== Replication factor C subunit 5 (Rfc5) in Rattus norvegicus ==

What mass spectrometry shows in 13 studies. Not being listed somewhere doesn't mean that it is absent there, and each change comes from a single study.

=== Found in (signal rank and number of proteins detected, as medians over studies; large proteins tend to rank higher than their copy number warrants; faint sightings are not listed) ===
• heart primordium	rank 1200 of 7200 (1 study)
• astrocytes	rank 1000 of 3700 (1 study)
• primitive heart tube	rank 1700 of 7100 (1 study)
• INS-1E cells	rank 2500 of 10000 (1 study)
• spermatocytes	rank 1600 of 4300 (1 study)
• thymus	rank 1600 of 3800 (1 study)
• spermatids	rank 1800 of 4200 (1 study)
• Sertoli cells	rank 1900 of 4400 (1 study)
• RCS cells	rank 1700 of 3400 (1 study)
• PC12 cells	rank 2100 of 3700 (2 studies, 1800 to 2300)
• INS-1 cells	rank 2600 of 5000 (1 study)
• cultured neuronal cells	rank 3600 of 6300 (1 study)
• NR8383 cells	rank 3700 of 6000 (1 study)
• glomerulus	rank 4200 of 6200 (1 study)

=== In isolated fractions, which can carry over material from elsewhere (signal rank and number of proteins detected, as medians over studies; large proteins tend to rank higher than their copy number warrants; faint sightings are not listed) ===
• INS-1E cells, membranes	rank 1400 of 9300 (1 study)
• INS-1E cells, nucleus	rank 2300 of 9300 (1 study)

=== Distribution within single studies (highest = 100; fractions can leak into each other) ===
• fractions of INS-1E cells: membranes 100, nucleus 60, whole 50, cytoplasm 38

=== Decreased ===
• membrane-enriched fraction of rat L6 myoblast cell line differentiated into myotubes | 3 days of differentiation vs undifferentiated myoblasts | 1.4-fold (n=3)
• membrane-enriched fraction of rat L6 myoblast cell line differentiated into myotubes | 7-day myotubes vs undifferentiated myoblasts | 1.4-fold (n=3)

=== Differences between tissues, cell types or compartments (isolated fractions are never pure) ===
• Rattus norvegicus INS-1E cells | cytoplasm vs total lysate | 1.6-fold lower (n=3)
• Rattus norvegicus INS-1E cells | membrane fraction vs total lysate | 1.6-fold higher (n=3)